VCPIP1 (Ubiquitinyl hydrolase 1), Bos taurus

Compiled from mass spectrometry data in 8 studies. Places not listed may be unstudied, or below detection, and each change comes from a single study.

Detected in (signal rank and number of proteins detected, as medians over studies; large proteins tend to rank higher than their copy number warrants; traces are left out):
4-6 cell embryo	#680 of 1600 (1 study)
MDBK cells (Bos taurus with Caprine alphaherpesvirus 1)	#1000 of 3100 (1 study)
8-12 cell embryo	#760 of 1600 (1 study)
MDBK cells	#1100 of 3100 (1 study)
embryo	#910 of 1700 (1 study)
arcuate nucleus	#1700 of 4300 (1 study)
kidney	#2000 of 5200 (1 study)
testis	#2100 of 4400 (1 study)
granulosa cells	#2000 of 4100 (1 study)

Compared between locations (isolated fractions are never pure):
insoluble fraction of lens cortex fiber cells from bovine lenses | outer cortex region 1 vs outer cortex region 2 | 3.8× lower (n=4)